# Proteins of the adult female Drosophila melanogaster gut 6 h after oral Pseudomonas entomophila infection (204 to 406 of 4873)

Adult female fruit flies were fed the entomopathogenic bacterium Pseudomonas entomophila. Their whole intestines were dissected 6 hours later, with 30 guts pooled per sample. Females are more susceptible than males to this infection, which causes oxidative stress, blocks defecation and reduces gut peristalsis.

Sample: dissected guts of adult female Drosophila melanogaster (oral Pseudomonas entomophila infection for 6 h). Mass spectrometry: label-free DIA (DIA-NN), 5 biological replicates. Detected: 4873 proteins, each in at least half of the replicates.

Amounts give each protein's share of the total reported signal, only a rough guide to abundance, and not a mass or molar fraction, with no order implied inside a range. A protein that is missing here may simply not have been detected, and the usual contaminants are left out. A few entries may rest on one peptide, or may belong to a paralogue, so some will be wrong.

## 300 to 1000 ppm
- 14-3-3epsilon – 14-3-3 protein epsilon [P92177]
- Abcd3 – ATP-binding cassette sub-family D member 3 [Q9VWC8]
- Acaa – HL08109p [Q9VL70]
- Acbp5 – Acyl-CoA binding protein 5 [Q9VSP9]
- Acsl – Acyl-CoA synthetase long-chain, isoform J [A0A0B4KFE4]
- Ahcy – Adenosylhomocysteinase [Q27580]
- Ak2 – Adenylate kinase 2 [Q9U915]
- Ak3 – GTP:AMP phosphotransferase, mitochondrial [Q9VGU6]
- Ald1 – Fructose-bisphosphate aldolase [P07764]
- alpha-Spec – Spectrin alpha chain [P13395]
- AOX3 – Aldehyde oxidase 3, isoform A [Q9VF51]
- Arc1 – Activity-regulated cytoskeleton associated protein 1 [Q7K1U0]
- argG – Argininosuccinate synthase [Q1IE03] from Pseudomonas entomophila
- AspRS – Aspartate--tRNA ligase, cytoplasmic [Q7K0E6]
- Atpalpha – Sodium/potassium-transporting ATPase subunit alpha [P13607]
- ATPsynE – ATP synthase subunit e, mitochondrial [O77134]
- B52 – Serine-arginine protein 55 [P26686]
- BEST:CK00496 – Uncharacterized protein, isoform A [Q9VRP2]
- beta-Spec – Spectrin beta chain [Q00963]
- betaTry – Trypsin beta [P35004]
- betaTub56D – Tubulin beta-1 chain [Q24560]
- betaTub85D/betaTub56D – Tubulin beta-2 chain [P61857]
- bic – Transcription factor BTF3 [Q7KM15]
- Bsg – Basigin, isoform G [Q7KTJ7]
- Calr – Calreticulin [P29413]
- CG12726 – FI16963p1 [Q9VYC9]
- CG32780 – Oligopeptide transporter 1 [X2JCG8]
- CG5364 – Dolichyl-diphosphooligosaccharide--protein glycosyltransferase subunit 1 [Q76NQ0]
- cg7461 – Very long-chain specific acyl-CoA dehydrogenase, mitochondrial [A1ZBJ2]
- CG9480 – Uncharacterized protein, isoform B [A0A0B4LH29]
- Chd64 – Transgelin [Q9VZI1]
- CHOp24 – CHOp24, isoform A [Q9W4K0]
- CK01296 – Translocon-associated protein subunit gamma [Q9VL69]
- ClpX – Caseinolytic protease chaperone subunit, isoform C [A0A0B4LID7]
- Col4a1 – Collagen alpha-1(IV) chain [P08120]
- CT14230 – DUF753 domain-containing protein [Q9W2C5]
- CT9987 – GH07301p [Q9W0J9]
- CtsB – Cathepsin B1, isoform A [Q9VY87]
- Cyp12a4 – Probable cytochrome P450 12a4, mitochondrial [Q9VE00]
- Cyp28d1 – Probable cytochrome P450 28d1 [Q9VMT5]
- Cyp6a2/Cyp6a23/Cyp6a20 – Cytochrome P450 6a2 [P33270]
- Cyp6a23 – Probable cytochrome P450 6a23 [Q9V771]
- Cyp6d5 – Probable cytochrome P450 6d5 [Q9VFP1]
- Cyp9f2 – Probable cytochrome P450 9f2 [Q9VG82]
- Cyt-c-d/Cyt-c-p – Cytochrome c-1 [P04657]
- Cyt-c1 – Cytochrome c1, isoform A [Q9VRL0]
- D2hgdh – D-2-hydroxyglutarate dehydrogenase, mitochondrial [Q7K511]
- Dmel\CG11151 – GEO07753p1 [Q9VY92]
- Dmel\CG11309 – LD40450p [Q9VP51]
- Dmel\CG11961 – FXNA-like protease [Q4U2G8]
- Dmel\CG13220 – GEO09659p1 [Q6NP72]
- Dmel\CG13321 – RE03883p [Q7JZZ3]
- Dmel\CG13492 – DUF753 domain-containing protein [Q8MLU9]
- Dmel\CG1532 – Uncharacterized protein, isoform A [Q9VRD4]
- Dmel\CG17109 – N-acyl-aliphatic-L-amino acid amidohydrolase [Q9VCR0]
- Dmel\CG17544 – Acyl-coenzyme A oxidase [Q9VIX4]
- Dmel\CG17597 – Sterol carrier protein 2 [Q9VJ43]
- Dmel\CG1907 – Mitochondrial 2-oxoglutarate/malate carrier protein [Q9VAJ9]
- Dmel\CG31086 – Uncharacterized protein, isoform A [Q9VBG7]
- Dmel\CG31087 – Uncharacterized protein, isoform A [Q9VBS6]
- Dmel\CG31974 – Uncharacterized protein, isoform D [M9PDQ9]
- Dmel\CG3868 – Uncharacterized protein [Q9VUE4]
- Dmel\CG3987 – GH09123p [Q9VFC9]
- Dmel\CG5506 – LP12049p [Q9VVM2]
- Dmel\CG6178 – Luciferin 4-monooxygenase [Q9VCC6]
- Dmel\CG6726 – N-acyl-aliphatic-L-amino acid amidohydrolase [Q9VCR2]
- Dmel\CG8773 – Aminopeptidase [Q9VFX0]
- Dmel\CG9331 – Glyoxylate reductase/hydroxypyruvate reductase [Q8SZU0]
- dmGlut – Dietary and metabolic glutamate transporter [Q9VKC9]
- Dp1 – Dodeca-satellite-binding protein 1, isoform A [Q7KN75]
- E3 – Dihydrolipoyl dehydrogenase [Q9VVL7]
- eEF5 – Eukaryotic translation initiation factor 5A [Q9GU68]
- EG:BACR7A4.14 – EG:BACR7A4.14 protein [Q9U1L2]
- eIF2alpha – Eukaryotic translation initiation factor 2 subunit 1 [P41374]
- Eip55E – Cystathionine gamma-lyase [Q7JXZ2]
- Fatp1 – Fatty acid transport protein 1, isoform F [E1JHE4]
- Fim – FI19014p1 [Q8IQZ7]
- FOHSDR – GH01837p [Q9VDC0]
- Fum1 – Fumarate hydratase [Q9W3X6]
- Gale – UDP-glucose 4-epimerase [Q9W0P5]
- GC1 – Glutamate carrier 1, isoform A [Q9VGF7]
- Gclm – GCS light chain [Q9VCW6]
- GH07925p – Short/branched chain specific acyl-CoA dehydrogenase, mitochondrial [Q9VVU1]
- Got1 – Glutamate oxaloacetate transaminase 1, isoform B [A1ZAA5]
- Gpat4 – Glycerol-3-phosphate acyltransferase 4, isoform D [A0A0B4LGJ9]
- Gpdh1 – Glycerol-3-phosphate dehydrogenase [NAD(+)], cytoplasmic [P13706]
- groEL – Chaperonin GroEL [Q1I5E2] from Pseudomonas entomophila
- Gs1 – Glutamine synthetase 1, mitochondrial [P20477]
- Gs2 – Glutamine synthetase 2 cytoplasmic [P20478]
- Gss2 – Glutathione synthetase [Q86B44]
- GstD4 – Glutathione S-transferase D4 [Q9VG96]
- GstD8 – Glutathione S transferase D8 [Q9VG92]
- GstD9 – Glutathione S transferase D9, isoform A [Q9VGA0]
- GstE3 – FI01423p [A1ZB68]
- GstE6 – Glutathione S transferase E6 [A1ZB71]
- GstE9 – Glutathione S transferase E9 [Q7K8X7]
- GstO3 – Glutathione S transferase O3 [Q9VSL2]
- guaA – GMP synthase [glutamine-hydrolyzing] [Q1I5K9] from Pseudomonas entomophila
- Had1 – Beta hydroxy acid dehydrogenase 1, isoform A [Q9VXI1]
- Hrb27C – Heterogeneous nuclear ribonucleoprotein 27C [P48809]
- Hsc70-5 – Heat shock 70 kDa protein cognate 5 [P29845]
- hutU – Urocanate hydratase [Q1I3Q8] from Pseudomonas entomophila
- Idh3a – Probable isocitrate dehydrogenase [NAD] subunit alpha, mitochondrial [Q9VWH4]
- Idh3b – Isocitric dehydrogenase subunit beta [Q9VD58]
- Idh3g – Isocitrate dehydrogenase (NAD(+)) 3 non-catalytic subunit gamma, isoform A [Q8MT18]
- ilvC – Ketol-acid reductoisomerase (NADP(+)) [Q1I4R5] from Pseudomonas entomophila
- Irp-1A – Cytoplasmic aconitate hydratase [Q9VCV4]
- Jheh3 – Epoxide hydrolase [Q7K1W4]
- Jon65Aiii – Uncharacterized protein, isoform A [Q9VRS3]
- Jwa – PRA1 family protein [Q9VJ59]
- kappaTry – KappaTry [A1Z8J7]
- Kr-h2 – Krueppel homolog 2 [Q9V447]
- kst – Karst, isoform E [A8JNJ6]
- Ldsdh1 – Short-chain dehydrogenase/reductase 3 [Q9W3K9]
- LManVI – Alpha-mannosidase [Q9VLH9]
- lost – LD30155p [Q9VN21]
- Mal-A1 – Maltase A1 [P07190]
- Mal-A6 – Alpha-glucosidase [A1Z7F1]
- Mf – Mf5 protein [Q9VFC7]
- Mgstl – Glutathione transferase [Q8SY19]
- Mitofilin – MICOS complex subunit Mic60 [P91928]
- Mp20 – Muscle-specific protein 20 [P14318]
- Mrgn1 – RING-type E3 ubiquitin transferase [Q9VY98]
- Mtpalpha – Enoyl-CoA hydratase [Q9V397]
- Nacalpha – Nascent polypeptide-associated complex subunit alpha [Q94518]
- Nap1 – LD21576p [Q9W1G7]
- ND-39 – NADH dehydrogenase (Ubiquinone) 39 kDa subunit, isoform A [Q9VPE2]
- ND-B16.6 – NADH dehydrogenase [ubiquinone] 1 alpha subcomplex subunit 13 [Q9W402]
- ND-B17 – NADH dehydrogenase [ubiquinone] 1 beta subcomplex subunit 6 [Q9V3W2]
- ND-B17.2 – NADH dehydrogenase [ubiquinone] 1 alpha subcomplex subunit 12 [Q9VQD7]
- ndk – Nucleoside diphosphate kinase [Q1IEI5] from Pseudomonas entomophila
- nrv1 – Sodium/potassium-transporting ATPase subunit beta-1 [Q24046]
- NTPase – NTPase, isoform F [M9PBV2]
- Ogdh – Oxoglutarate dehydrogenase (succinyl-transferring) [A8JNU6]
- ox – Cytochrome b-c1 complex subunit 9 [Q9XY35]
- Past1 – AT21416p [Q8T8W3]
- Pdha – Pyruvate dehydrogenase E1 component subunit alpha [Q7KVX1]
- Pdxk – Pyridoxal kinase [Q7KUC2]
- pepA – Probable cytosol aminopeptidase [Q1I5F9] from Pseudomonas entomophila
- pepCG10602 – Leukotriene A(4) hydrolase [Q9VJ39]
- Pgd – 6-phosphogluconate dehydrogenase, decarboxylating [P41572]
- Phb1 – Prohibitin 1 [P24156]
- Phb2 – Prohibitin [A8DYI6]
- Phgdh – GH03305p [Q9VKI8]
- Picot – Putative inorganic phosphate cotransporter [Q9V7S5]
- Prx3 – Thioredoxin-dependent peroxide reductase, mitochondrial [Q9VEJ0]
- Pyk – Pyruvate kinase [O62619]
- Rab10 – LD39986p [O15971]
- Rab11 – Rab11 [O18335]
- ReepB – Receptor expression-enhancing protein [A1Z9M2]
- Rho1 – Ras-like GTP-binding protein Rho1 [P48148]
- ribH – 6,7-dimethyl-8-ribityllumazine synthase [Q1IFM0] from Pseudomonas entomophila
- roh – Reduction of Rh1, isoform A [Q0E8X7]
- rplB – Large ribosomal subunit protein uL2 [Q1IFW3] from Pseudomonas entomophila
- rplJ – Large ribosomal subunit protein uL10 [Q1IFX5] from Pseudomonas entomophila
- rplN – Large ribosomal subunit protein uL14 [Q1IFV6] from Pseudomonas entomophila
- rplO – Large ribosomal subunit protein uL15 [Q1IFU7] from Pseudomonas entomophila
- rplP – Large ribosomal subunit protein uL16 [Q1IFV9] from Pseudomonas entomophila
- RpLP1 – Large ribosomal subunit protein P1 [P08570]
- rplR – Large ribosomal subunit protein uL18 [Q1IFV0] from Pseudomonas entomophila
- rplT – Large ribosomal subunit protein bL20 [Q1IC12] from Pseudomonas entomophila
- rplV – Large ribosomal subunit protein uL22 [Q1IFW1] from Pseudomonas entomophila
- RpS15 – 40S ribosomal protein S15 [Q7JZW2]
- RpS26 – Small ribosomal subunit protein eS26 [P13008]
- RpS27 – 40S ribosomal protein S27 [Q9VBU9]
- RpS29 – Small ribosomal subunit protein uS14 [Q9VH69]
- rpsC – Small ribosomal subunit protein uS3 [Q1IFW0] from Pseudomonas entomophila
- rpsE – Small ribosomal subunit protein uS5 [Q1IFU9] from Pseudomonas entomophila
- rpsM – Small ribosomal subunit protein uS13 [Q1IFU4] from Pseudomonas entomophila
- rpsU – Small ribosomal subunit protein bS21 [Q1IG32] from Pseudomonas entomophila
- Rpt6/Rpt2 – 26S proteasome regulatory subunit 8 [O18413]
- Rtnl1 – Reticulon-like protein [E1JHT6]
- Sccpdh2 – RH49330p [Q9VG81]
- ScsbetaA – Succinate--CoA ligase [Q95U38]
- scu – 3-hydroxyacyl-CoA dehydrogenase type-2 [O18404]
- SdhA – Succinate dehydrogenase [ubiquinone] flavoprotein subunit, mitochondrial [Q94523]
- SdhB – Succinate dehydrogenase [ubiquinone] iron-sulfur subunit, mitochondrial [P21914]
- SdhC – Succinate dehydrogenase cytochrome b560 subunit, mitochondrial [Q9VGS3]
- sea – Citrate transport protein [Q7KSQ0]
- Sec61alpha – DSec61alpha [Q8STG9]
- sls – Titin [Q9I7U4]
- speck – Arylalkylamine N-acetyltransferase 1 [Q94521]
- Sply – Sphingosine-1-phosphate lyase [Q9V7Y2]
- sqd – RNA-binding protein squid [Q08473]
- Srg2 – GH19118p [Q961K4]
- SsRbeta – Translocon-associated protein subunit beta [Q9VUZ0]
- Taldo – Probable transaldolase [Q9W1G0]
- Tppl – Trehalose 6-phosphate phosphatase [Q9VM18]
- Treh – Trehalase [Q9W2M2]
- Trxr1 – Thioredoxin reductase 1, mitochondrial [P91938]
- tsf – Elongation factor Ts [Q1I627] from Pseudomonas entomophila
- Tsf1 – Transferrin [Q9VWV6]
- Tspo – GH02075p [Q9VPR1]
- twr – Signal peptidase complex catalytic subunit SEC11 [O97066]
- Ugt37D1 – FI03416p [Q9VJH8]
- UK114 – RutC family protein UK114 [Q9V3W0]
- UQCR-C1 – Mitochondrial-processing peptidase subunit beta [Q9VFF0]
- Vha100-2 – V-type proton ATPase subunit a [Q9VE75]
- Vha16-1 – V-type proton ATPase 16 kDa proteolipid subunit c [P23380]
- VhaAC39-1 – V-type proton ATPase subunit d 1 [Q9W4P5]
- vkg – Viking, isoform A [Q9VMV5]
- wupA – Troponin I [P36188]
- zip – Myosin heavy chain, non-muscle [Q99323]